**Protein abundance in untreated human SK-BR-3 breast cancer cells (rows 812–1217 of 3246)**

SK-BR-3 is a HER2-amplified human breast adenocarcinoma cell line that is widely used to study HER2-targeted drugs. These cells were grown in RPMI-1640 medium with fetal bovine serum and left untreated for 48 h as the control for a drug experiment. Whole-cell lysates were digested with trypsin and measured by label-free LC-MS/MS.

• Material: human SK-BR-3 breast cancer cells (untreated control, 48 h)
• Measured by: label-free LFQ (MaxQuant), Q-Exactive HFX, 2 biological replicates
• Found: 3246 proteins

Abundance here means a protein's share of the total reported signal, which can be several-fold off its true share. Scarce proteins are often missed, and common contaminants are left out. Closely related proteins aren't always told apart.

rank	gene	protein name	abundance (%)
812	SNU13	NHP2-like protein 1	0.022
813	IARS1	Isoleucine--tRNA ligase, cytoplasmic	0.022
814	G3BP2	Ras GTPase-activating protein-binding protein 2	0.022
815	PPP2CA	Serine/threonine-protein phosphatase 2A catalytic subunit alpha isoform	0.022
816	API5	Apoptosis inhibitor 5	0.022
817	NUMA1	Nuclear mitotic apparatus protein 1	0.022
818	EIF3D	Eukaryotic translation initiation factor 3 subunit D	0.022
819	ACTR2	Actin-related protein 2	0.021
820	ARCN1	Coatomer subunit delta	0.021
821	PGRMC2	Membrane-associated progesterone receptor component 2	0.021
822	HSD17B12	Very-long-chain 3-oxoacyl-CoA reductase	0.021
823	GSS	Glutathione synthetase	0.021
824	ISOC2	Isochorismatase domain-containing protein 2	0.021
825	PSMB7	Proteasome subunit beta type-7	0.021
826	SEC23B	Protein transport protein Sec23B	0.021
827	LARS1	Leucine--tRNA ligase, cytoplasmic	0.021
828	POLR2H	DNA-directed RNA polymerases I, II, and III subunit RPABC3	0.021
829	ADH5	Alcohol dehydrogenase class-3	0.021
830	STOML2	Stomatin-like protein 2, mitochondrial	0.021
831	HNRNPUL1	Heterogeneous nuclear ribonucleoprotein U-like protein 1	0.021
832	MT2A	Metallothionein-2	0.021
833	ATP5MK	ATP synthase F(0) complex subunit k, mitochondrial	0.021
834	ENOPH1	Enolase-phosphatase E1	0.021
835	LAMP2	Lysosome-associated membrane glycoprotein 2	0.021
836	PC	Pyruvate carboxylase, mitochondrial	0.021
837	PFKL	ATP-dependent 6-phosphofructokinase, liver type	0.021
838	PRKAR2A	cAMP-dependent protein kinase type II-alpha regulatory subunit	0.021
839	UBQLN1	Ubiquilin-1	0.021
840	TES	Testin	0.021
841	ATP5PF	ATP synthase peripheral stalk subunit F6, mitochondrial	0.021
842	DDX6	Probable ATP-dependent RNA helicase DDX6	0.021
843	VBP1	Prefoldin subunit 3	0.021
844	TIMM50	Mitochondrial import inner membrane translocase subunit TIM50	0.021
845	CHORDC1	Cysteine and histidine-rich domain-containing protein 1	0.021
846	BCAP31	B-cell receptor-associated protein 31	0.021
847	NOP58	Nucleolar protein 58	0.021
848	IARS2	Isoleucine--tRNA ligase, mitochondrial	0.021
849	ACIN1	Apoptotic chromatin condensation inducer in the nucleus	0.021
850	SDHB	Succinate dehydrogenase [ubiquinone] iron-sulfur subunit, mitochondrial	0.021
851	USP5	Ubiquitin carboxyl-terminal hydrolase 5	0.021
852	HK2	Hexokinase-2	0.021
853	PDHB	Pyruvate dehydrogenase E1 component subunit beta, mitochondrial	0.021
854	CPPED1	Serine/threonine-protein phosphatase CPPED1	0.021
855	HARS1	Histidine--tRNA ligase, cytoplasmic	0.02
856	PDXDC1	Pyridoxal-dependent decarboxylase domain-containing protein 1	0.02
857	TSPO	Translocator protein	0.02
858	CSTB	Cystatin-B	0.02
859	SNRPN/SNRPB	Small nuclear ribonucleoprotein-associated protein N	0.02
860	NSFL1C	NSFL1 cofactor p47	0.02
861	GNPNAT1	Glucosamine 6-phosphate N-acetyltransferase	0.02
862	HNRNPA0	Heterogeneous nuclear ribonucleoprotein A0	0.02
863	PRMT1	Protein arginine N-methyltransferase 1	0.02
864	DNAJB1	DnaJ homolog subfamily B member 1	0.02
865	RTCB	RNA-splicing ligase RtcB homolog	0.02
866	DYNLRB1/DYNLRB2	Dynein light chain roadblock-type 1	0.02
867	ATP5MG	ATP synthase F(0) complex subunit g, mitochondrial	0.02
868	SUCLG2	Succinate--CoA ligase [GDP-forming] subunit beta, mitochondrial	0.02
869	AARS1	Alanine--tRNA ligase, cytoplasmic	0.02
870	PLIN3	Perilipin-3	0.02
871	ATP2A2	Sarcoplasmic/endoplasmic reticulum calcium ATPase 2	0.02
872	TUBB6	Tubulin beta-6 chain	0.02
873	HYPK	Huntingtin-interacting protein K	0.02
874	SF3A3	Splicing factor 3A subunit 3	0.02
875	MCM7	DNA replication licensing factor MCM7	0.02
876	GLUL	Glutamine synthetase	0.02
877	GLRX3	Glutaredoxin-3	0.02
878	MGST3	Glutathione S-transferase 3, mitochondrial	0.02
879	CTPS1	CTP synthase 1	0.02
880	SMS	Spermine synthase	0.02
881	EBP	3-beta-hydroxysteroid-Delta(8),Delta(7)-isomerase	0.02
882	EEF1E1	Eukaryotic translation elongation factor 1 epsilon-1	0.02
883	MAPRE1	Microtubule-associated protein RP/EB family member 1	0.02
884	NOP9	Nucleolar protein 9	0.02
885	CYB5R3	NADH-cytochrome b5 reductase 3	0.019
886	SLIRP	SRA stem-loop-interacting RNA-binding protein, mitochondrial	0.019
887	EIF5B	Eukaryotic translation initiation factor 5B	0.019
888	CISD2	CDGSH iron-sulfur domain-containing protein 2	0.019
889	XPO5	Exportin-5	0.019
890	NUDC	Nuclear migration protein nudC	0.019
891	ASAH1	Acid ceramidase	0.019
892	PDLIM5	PDZ and LIM domain protein 5	0.019
893	NDUFB10	NADH dehydrogenase [ubiquinone] 1 beta subcomplex subunit 10	0.019
894	ELAVL1	ELAV-like protein 1	0.019
895	ME1	NADP-dependent malic enzyme	0.019
896	HMGB3	High mobility group protein B3	0.019
897	LMAN1	Protein ERGIC-53	0.019
898	LSM5	U6 snRNA-associated Sm-like protein LSm5	0.019
899	ACSL3	Fatty acid CoA ligase Acsl3	0.019
900	OXSR1	Serine/threonine-protein kinase OSR1	0.019
901	NDUFS3	NADH dehydrogenase [ubiquinone] iron-sulfur protein 3, mitochondrial	0.019
902	SAFB	Scaffold attachment factor B1	0.019
903	SLC25A11	Mitochondrial 2-oxoglutarate/malate carrier protein	0.019
904	PGM5	Phosphoglucomutase-like protein 5	0.019
905	PFDN5	Prefoldin subunit 5	0.019
906	PSMA3	Proteasome subunit alpha type-3	0.019
907	SPR	Sepiapterin reductase	0.019
908	GMFB	Glia maturation factor beta	0.019
909	RBM4/RBM4B	RNA-binding protein 4	0.019
910	HEBP2	Heme-binding protein 2	0.019
911	GYG1	Glycogenin-1	0.019
912	PSMD2	26S proteasome non-ATPase regulatory subunit 2	0.019
913	ADSS2	Adenylosuccinate synthetase isozyme 2	0.019
914	SF3B1	Splicing factor 3B subunit 1	0.019
915	NUP62	Nuclear pore glycoprotein p62	0.019
916	PDIA4	Protein disulfide-isomerase A4	0.019
917	PPP1R14B	Protein phosphatase 1 regulatory subunit 14B	0.019
918	DSP	Desmoplakin	0.018
919	CDC37	Hsp90 co-chaperone Cdc37	0.018
920	MCM5	DNA replication licensing factor MCM5	0.018
921	SEC61G	Protein transport protein Sec61 subunit gamma	0.018
922	PSMD11	26S proteasome non-ATPase regulatory subunit 11	0.018
923	RBM39	RNA-binding protein 39	0.018
924	HMGA1	High mobility group protein HMG-I/HMG-Y	0.018
925	CRYZ	Quinone oxidoreductase	0.018
926	EDF1	Endothelial differentiation-related factor 1	0.018
927	NDUFA9	NADH dehydrogenase [ubiquinone] 1 alpha subcomplex subunit 9, mitochondrial	0.018
928	SAE1	SUMO-activating enzyme subunit 1	0.018
929	CD9	CD9 antigen	0.018
930	UBE2M	NEDD8-conjugating enzyme Ubc12	0.018
931	ZYX	Zyxin	0.018
932	GCN1	Stalled ribosome sensor GCN1	0.018
933	CERS2	Ceramide synthase 2	0.018
934	KPNA4	Importin subunit alpha-3	0.018
935	ADIRF	Adipogenesis regulatory factor	0.018
936	TBL2	Transducin beta-like protein 2	0.018
937	ANKRD17	Ankyrin repeat domain-containing protein 17	0.018
938	PSMD1	26S proteasome non-ATPase regulatory subunit 1	0.018
939	SEPTIN7	Septin-7	0.018
940	PSME1	Proteasome activator complex subunit 1	0.018
941	PSMB3	Proteasome subunit beta type-3	0.018
942	ALDH9A1	4-trimethylaminobutyraldehyde dehydrogenase	0.018
943	SUPT6H	Transcription elongation factor SPT6	0.018
944	USP7	Ubiquitin carboxyl-terminal hydrolase 7	0.018
945	DAP3	Small ribosomal subunit protein mS29	0.018
946	MRPS22	Small ribosomal subunit protein mS22	0.018
947	NDUFV1	NADH dehydrogenase [ubiquinone] flavoprotein 1, mitochondrial	0.018
948	SF3B3	Splicing factor 3B subunit 3	0.018
949	PPM1G	Protein phosphatase 1G	0.018
950	MARS1	Methionine--tRNA ligase, cytoplasmic	0.018
951	CIAPIN1	Anamorsin	0.018
952	ARHGEF16	Rho guanine nucleotide exchange factor 16	0.018
953	MCM4	DNA replication licensing factor MCM4	0.018
954	SFXN1	Sideroflexin-1	0.018
955	MYO1C	Unconventional myosin-Ic	0.018
956	RAP1A	Ras-related protein Rap-1A	0.018
957	NDRG3	Protein NDRG3	0.018
958	SSBP1	Single-stranded DNA-binding protein, mitochondrial	0.017
959	RHOC	Rho-related GTP-binding protein RhoC	0.017
960	ALDH4A1	Delta-1-pyrroline-5-carboxylate dehydrogenase, mitochondrial	0.017
961	GTPBP4	GTP-binding protein 4	0.017
962	LARP1	La-related protein 1	0.017
963	PLXNB2	Plexin-B2	0.017
964	PTPA	Serine/threonine-protein phosphatase 2A activator	0.017
965	PSPC1	Paraspeckle component 1	0.017
966	FARSB	Phenylalanine--tRNA ligase beta subunit	0.017
967	YARS1	Tyrosine--tRNA ligase, cytoplasmic	0.017
968	HINT1	Adenosine 5'-monophosphoramidase HINT1	0.017
969	MCM3	DNA replication licensing factor MCM3	0.017
970	KPNA3	Importin subunit alpha-4	0.017
971	DEK	Protein DEK	0.017
972	ETF1	Eukaryotic peptide chain release factor subunit 1	0.017
973	DAG1	Dystroglycan 1	0.017
974	BSG	Basigin	0.017
975	SYNGR2	Synaptogyrin-2	0.017
976	DBNL	Drebrin-like protein	0.017
977	PON2	Serum paraoxonase/arylesterase 2	0.017
978	TMED9	Transmembrane emp24 domain-containing protein 9	0.017
979	PFDN6	Prefoldin subunit 6	0.017
980	GTF2I	General transcription factor II-I	0.017
981	CHD4	Chromodomain-helicase-DNA-binding protein 4	0.017
982	SEC22B	Vesicle-trafficking protein SEC22b	0.017
983	CPNE1	Copine-1	0.017
984	RALY	RNA-binding protein Raly	0.017
985	SCP2	Sterol carrier protein 2	0.017
986	ERP29	Endoplasmic reticulum resident protein 29	0.017
987	PSMD7	26S proteasome non-ATPase regulatory subunit 7	0.017
988	SUN1	SUN domain-containing protein 1	0.017
989	NDUFV2	NADH dehydrogenase [ubiquinone] flavoprotein 2, mitochondrial	0.017
990	PMPCA	Mitochondrial-processing peptidase subunit alpha	0.017
991	IDH3G	Isocitrate dehydrogenase [NAD] subunit gamma, mitochondrial	0.017
992	SNRNP70	U1 small nuclear ribonucleoprotein 70 kDa	0.017
993	TOP1	DNA topoisomerase 1	0.017
994	NOP2	28S rRNA (cytosine(4447)-C(5))-methyltransferase	0.017
995	PTGES2	Prostaglandin E synthase 2	0.017
996	CUL1	Cullin-1	0.017
997	RRM2	Ribonucleoside-diphosphate reductase subunit M2	0.017
998	GRWD1	Glutamate-rich WD repeat-containing protein 1	0.017
999	MPRIP	Myosin phosphatase Rho-interacting protein	0.017
1000	SOD2	Superoxide dismutase [Mn], mitochondrial	0.017
1001	PSMC4	26S proteasome regulatory subunit 6B	0.017
1002	RYR1	Ryanodine receptor 1	0.017
1003	SMAP	Small acidic protein	0.016
1004	DDX27	Probable ATP-dependent RNA helicase DDX27	0.016
1005	TMEM14C	Transmembrane protein 14C	0.016
1006	HDAC2	Histone deacetylase 2	0.016
1007	SORD	Sorbitol dehydrogenase	0.016
1008	BASP1	Brain acid soluble protein 1	0.016
1009	NDUFS8	NADH dehydrogenase [ubiquinone] iron-sulfur protein 8, mitochondrial	0.016
1010	PSME3	Proteasome activator complex subunit 3	0.016
1011	UQCC3	Ubiquinol-cytochrome-c reductase complex assembly factor 3	0.016
1012	LTA4H	Leukotriene A-4 hydrolase	0.016
1013	CSNK2B	Casein kinase II subunit beta	0.016
1014	GSTZ1	Maleylacetoacetate isomerase	0.016
1015	AP2B1	AP-2 complex subunit beta	0.016
1016	UBE2K	Ubiquitin-conjugating enzyme E2 K	0.016
1017	CIRBP	Cold-inducible RNA-binding protein	0.016
1018	HNRNPUL2	Heterogeneous nuclear ribonucleoprotein U-like protein 2	0.016
1019	CHMP4B	Charged multivesicular body protein 4b	0.016
1020	NOLC1	Nucleolar and coiled-body phosphoprotein 1	0.016
1021	SKIC8	Superkiller complex protein 8	0.016
1022	UBR4	E3 ubiquitin-protein ligase UBR4	0.016
1023	ALDH7A1	Alpha-aminoadipic semialdehyde dehydrogenase	0.016
1024	ROMO1	Reactive oxygen species modulator 1	0.016
1025	MAVS	Mitochondrial antiviral-signaling protein	0.016
1026	NAA15	N-alpha-acetyltransferase 15, NatA auxiliary subunit	0.016
1027	ACADM	Medium-chain specific acyl-CoA dehydrogenase, mitochondrial	0.016
1028	RNPS1	RNA-binding protein with serine-rich domain 1	0.016
1029	P4HA1	Prolyl 4-hydroxylase subunit alpha-1	0.016
1030	SNRPC	U1 small nuclear ribonucleoprotein C	0.016
1031	ARPC4	Actin-related protein 2/3 complex subunit 4	0.016
1032	BOP1	Ribosome biogenesis protein BOP1	0.016
1033	EMD	Emerin	0.016
1034	ABHD11	sn-1-specific diacylglycerol lipase ABHD11	0.016
1035	ISOC1	Isochorismatase domain-containing protein 1	0.016
1036	CAST	Calpastatin	0.016
1037	RPA3	Replication protein A 14 kDa subunit	0.016
1038	MRPL41	Large ribosomal subunit protein mL41	0.016
1039	NDUFA10	NADH dehydrogenase [ubiquinone] 1 alpha subcomplex subunit 10, mitochondrial	0.016
1040	ARL6IP5	PRA1 family protein 3	0.016
1041	SF3B6	Splicing factor 3B subunit 6	0.016
1042	TIMM44	Mitochondrial import inner membrane translocase subunit TIM44	0.016
1043	RAB3D	Ras-related protein Rab-3D	0.016
1044	KIF21A	Kinesin-like protein KIF21A	0.016
1045	GPD2	Glycerol-3-phosphate dehydrogenase, mitochondrial	0.016
1046	UNC5CL	UNC5C-like protein	0.016
1047	RPAP1	RNA polymerase II-associated protein 1	0.016
1048	SAP18	Histone deacetylase complex subunit SAP18	0.016
1049	PSMB4	Proteasome subunit beta type-4	0.016
1050	ADAR	Double-stranded RNA-specific adenosine deaminase	0.016
1051	GM2A	Ganglioside GM2 activator	0.016
1052	POLR2I	DNA-directed RNA polymerase II subunit RPB9	0.016
1053	CCDC47	PAT complex subunit CCDC47	0.015
1054	SF3B2	Splicing factor 3B subunit 2	0.015
1055	FLNA	Filamin-A	0.015
1056	AGR2	Anterior gradient protein 2 homolog	0.015
1057	LAD1	Ladinin-1	0.015
1058	SEPTIN2	Septin-2	0.015
1059	CCAR2	Cell cycle and apoptosis regulator protein 2	0.015
1060	PFDN4	Prefoldin subunit 4	0.015
1061	MB	Myoglobin	0.015
1062	DNAJB11	DnaJ homolog subfamily B member 11	0.015
1063	ATP5PB	ATP synthase peripheral stalk subunit b, mitochondrial	0.015
1064	PSMB5	Proteasome subunit beta type-5	0.015
1065	COQ9	Ubiquinone biosynthesis protein COQ9, mitochondrial	0.015
1066	CTNND1	Catenin delta-1	0.015
1067	HSDL2	Hydroxysteroid dehydrogenase-like protein 2	0.015
1068	PCYT2	Ethanolamine-phosphate cytidylyltransferase	0.015
1069	HIBADH	3-hydroxyisobutyrate dehydrogenase, mitochondrial	0.015
1070	ENSA	Alpha-endosulfine	0.015
1071	XRN2	5'-3' exoribonuclease 2	0.015
1072	TACO1	Translational activator of cytochrome c oxidase 1	0.015
1073	WDR1	WD repeat-containing protein 1	0.015
1074	ABCF1	ATP-binding cassette sub-family F member 1	0.015
1075	EIF3L	Eukaryotic translation initiation factor 3 subunit L	0.015
1076	CPSF6	Cleavage and polyadenylation specificity factor subunit 6	0.015
1077	OSBP	Oxysterol-binding protein 1	0.015
1078	RAD23A	UV excision repair protein RAD23 homolog A	0.015
1079	MT-ND1	NADH-ubiquinone oxidoreductase chain 1	0.015
1080	RBM14	RNA-binding protein 14	0.015
1081	PGLS	6-phosphogluconolactonase	0.015
1082	ILVBL	2-hydroxyacyl-CoA lyase 2	0.015
1083	EIF2B2	Translation initiation factor eIF2B subunit beta	0.015
1084	RCC2	Protein RCC2	0.015
1085	GFPT1	Glutamine--fructose-6-phosphate aminotransferase [isomerizing] 1	0.015
1086	DAZAP1	DAZ-associated protein 1	0.015
1087	CLUH	Clustered mitochondria protein homolog	0.015
1088	SEC61B	Protein transport protein Sec61 subunit beta	0.015
1089	PCBD1	Pterin-4-alpha-carbinolamine dehydratase	0.015
1090	EBNA1BP2	Probable rRNA-processing protein EBP2	0.015
1091	VPS26A	Vacuolar protein sorting-associated protein 26A	0.015
1092	XAGE2	X antigen family member 2	0.015
1093	MCM2	DNA replication licensing factor MCM2	0.015
1094	PPP5C	Serine/threonine-protein phosphatase 5	0.015
1095	FTSJ3	pre-rRNA 2'-O-ribose RNA methyltransferase FTSJ3	0.015
1096	DDX39A	ATP-dependent RNA helicase DDX39A	0.015
1097	TPP1	Tripeptidyl-peptidase 1	0.015
1098	MRPL28	Large ribosomal subunit protein bL28m	0.015
1099	NUP93	Nuclear pore complex protein Nup93	0.015
1100	ACOX1	Peroxisomal acyl-coenzyme A oxidase 1	0.015
1101	DKC1	H/ACA ribonucleoprotein complex subunit DKC1	0.015
1102	SRRT	Serrate RNA effector molecule homolog	0.015
1103	SCRIB	Protein scribble homolog	0.015
1104	PITPNB	Phosphatidylinositol transfer protein beta isoform	0.015
1105	HCCS	Holocytochrome c-type synthase	0.015
1106	DNAJA3	DnaJ homolog subfamily A member 3, mitochondrial	0.015
1107	TIMM8B	Mitochondrial import inner membrane translocase subunit Tim8 B	0.014
1108	STAU1	Double-stranded RNA-binding protein Staufen homolog 1	0.014
1109	SF3A1	Splicing factor 3A subunit 1	0.014
1110	TPR	Nucleoprotein TPR	0.014
1111	POLDIP2	Polymerase delta-interacting protein 2	0.014
1112	CYRIB	CYFIP-related Rac1 interactor B	0.014
1113	NDUFA3	NADH dehydrogenase [ubiquinone] 1 alpha subcomplex subunit 3	0.014
1114	ARL1	ADP-ribosylation factor-like protein 1	0.014
1115	URM1	Ubiquitin-related modifier 1	0.014
1116	STX5	Syntaxin-5	0.014
1117	NDUFS1	NADH-ubiquinone oxidoreductase 75 kDa subunit, mitochondrial	0.014
1118	LSM3	U6 snRNA-associated Sm-like protein LSm3	0.014
1119	MRPL1	Large ribosomal subunit protein uL1m	0.014
1120	GNG5	Guanine nucleotide-binding protein G(I)/G(S)/G(O) subunit gamma-5	0.014
1121	PUS7	Pseudouridylate synthase 7 homolog	0.014
1122	DNPEP	Aspartyl aminopeptidase	0.014
1123	ACSL1	Long-chain-fatty-acid--CoA ligase 1	0.014
1124	XRCC1	DNA repair protein XRCC1	0.014
1125	UGGT1	UDP-glucose:glycoprotein glucosyltransferase 1	0.014
1126	STT3A	Dolichyl-diphosphooligosaccharide--protein glycosyltransferase subunit STT3A	0.014
1127	LAMTOR5	Ragulator complex protein LAMTOR5	0.014
1128	RPL36A	Large ribosomal subunit protein eL42	0.014
1129	HSD17B4	Peroxisomal multifunctional enzyme type 2	0.014
1130	PRKCD	Protein kinase C delta type	0.014
1131	KTN1	Kinectin	0.014
1132	MCCC2	Methylcrotonoyl-CoA carboxylase beta chain, mitochondrial	0.014
1133	SDHAF2	Succinate dehydrogenase assembly factor 2, mitochondrial	0.014
1134	MCM6	DNA replication licensing factor MCM6	0.014
1135	PIN4	Peptidyl-prolyl cis-trans isomerase NIMA-interacting 4	0.014
1136	HM13	Signal peptide peptidase	0.014
1137	LAMP1	Lysosome-associated membrane glycoprotein 1	0.014
1138	NUP155	Nuclear pore complex protein Nup155	0.014
1139	HPDL	4-hydroxyphenylpyruvate dioxygenase-like protein	0.014
1140	PAGE5	P antigen family member 5	0.014
1141	EIF4B	Eukaryotic translation initiation factor 4B	0.014
1142	DPP3	Dipeptidyl peptidase 3	0.014
1143	UCK2	Uridine-cytidine kinase 2	0.014
1144	LRRC47	Leucine-rich repeat-containing protein 47	0.014
1145	SSR1	Translocon-associated protein subunit alpha	0.014
1146	TK1	Thymidine kinase, cytosolic	0.014
1147	UCHL3	Ubiquitin carboxyl-terminal hydrolase isozyme L3	0.014
1148	SNRPA	U1 small nuclear ribonucleoprotein A	0.014
1149	ACAT2	Acetyl-CoA acetyltransferase, cytosolic	0.014
1150	TSFM	Elongation factor Ts, mitochondrial	0.014
1151	WDR43	WD repeat-containing protein 43	0.014
1152	CNOT1	CCR4-NOT transcription complex subunit 1	0.014
1153	RBBP9	Serine hydrolase RBBP9	0.014
1154	PMPCB	Mitochondrial-processing peptidase subunit beta	0.014
1155	UFC1	Ubiquitin-fold modifier-conjugating enzyme 1	0.014
1156	NIPBL	Nipped-B-like protein	0.014
1157	ZMPSTE24	CAAX prenyl protease 1 homolog	0.014
1158	PTCD1	Pentatricopeptide repeat-containing protein 1, mitochondrial	0.014
1159	RAB13	Ras-related protein Rab-13	0.014
1160	COA6	Cytochrome c oxidase assembly factor 6 homolog	0.014
1161	ACTL6A	Actin-like protein 6A	0.014
1162	LARP7	La-related protein 7	0.014
1163	ADSL	Adenylosuccinate lyase	0.014
1164	KMO	Kynurenine 3-monooxygenase	0.014
1165	GLRX	Glutaredoxin-1	0.014
1166	DUT	Deoxyuridine 5'-triphosphate nucleotidohydrolase, mitochondrial	0.014
1167	UNC45A	Protein unc-45 homolog A	0.013
1168	NDUFB1	NADH dehydrogenase [ubiquinone] 1 beta subcomplex subunit 1	0.013
1169	COMTD1	Catechol O-methyltransferase domain-containing protein 1	0.013
1170	SRPRB	Signal recognition particle receptor subunit beta	0.013
1171	SNW1	SNW domain-containing protein 1	0.013
1172	CAMK2G	Calcium/calmodulin-dependent protein kinase type II subunit gamma	0.013
1173	TRA2B	Transformer-2 protein homolog beta	0.013
1174	PSMD13	26S proteasome non-ATPase regulatory subunit 13	0.013
1175	DNM1L	Dynamin-1-like protein	0.013
1176	HDHD5	Haloacid dehalogenase-like hydrolase domain-containing 5	0.013
1177	CDV3	Protein CDV3 homolog	0.013
1178	CDK1	Cyclin-dependent kinase 1	0.013
1179	RO60	RNA-binding protein RO60	0.013
1180	SUMF2	Inactive C-alpha-formylglycine-generating enzyme 2	0.013
1181	NPM3	Nucleoplasmin-3	0.013
1182	PABPN1	Polyadenylate-binding protein 2	0.013
1183	PPAT	Amidophosphoribosyltransferase	0.013
1184	NDUFA13	NADH dehydrogenase [ubiquinone] 1 alpha subcomplex subunit 13	0.013
1185	EIF3E	Eukaryotic translation initiation factor 3 subunit E	0.013
1186	CLPTM1	Putative lipid scramblase CLPTM1	0.013
1187	ARFIP2	Arfaptin-2	0.013
1188	SF1	Splicing factor 1	0.013
1189	CDK12	Cyclin-dependent kinase 12	0.013
1190	MAGOH	Protein mago nashi homolog	0.013
1191	SNRPF	Small nuclear ribonucleoprotein F	0.013
1192	LEO1	RNA polymerase-associated protein LEO1	0.013
1193	ATP6V1G1	V-type proton ATPase subunit G 1	0.013
1194	UNC13D	Protein unc-13 homolog D	0.013
1195	SCFD1	Sec1 family domain-containing protein 1	0.013
1196	NDUFB6	NADH dehydrogenase [ubiquinone] 1 beta subcomplex subunit 6	0.013
1197	BCAS2	Pre-mRNA-splicing factor SPF27	0.013
1198	COPS8	COP9 signalosome complex subunit 8	0.013
1199	MYO18A	Unconventional myosin-XVIIIa	0.013
1200	DCPS	m7GpppX diphosphatase	0.013
1201	ERP44	Endoplasmic reticulum resident protein 44	0.013
1202	TOM1	Target of Myb1 membrane trafficking protein	0.013
1203	SEC31A	Protein transport protein Sec31A	0.013
1204	TNKS1BP1	182 kDa tankyrase-1-binding protein	0.013
1205	ETHE1	Persulfide dioxygenase ETHE1, mitochondrial	0.013
1206	USP14	Ubiquitin carboxyl-terminal hydrolase 14	0.013
1207	COPE	Coatomer subunit epsilon	0.013
1208	NAPA	Alpha-soluble NSF attachment protein	0.013
1209	NTMT1	N-terminal Xaa-Pro-Lys N-methyltransferase 1	0.013
1210	PIGU	GPI-anchor transamidase component PIGU	0.013
1211	UBXN1	UBX domain-containing protein 1	0.013
1212	MRPS35	Small ribosomal subunit protein mS35	0.013
1213	ZNRD2	Protein ZNRD2	0.013
1214	BZW1	eIF5-mimic protein 2	0.013
1215	OTUB1	Ubiquitin thioesterase OTUB1	0.013
1216	ALDH18A1	Delta-1-pyrroline-5-carboxylate synthase	0.013
1217	DYNC1LI1	Cytoplasmic dynein 1 light intermediate chain 1	0.013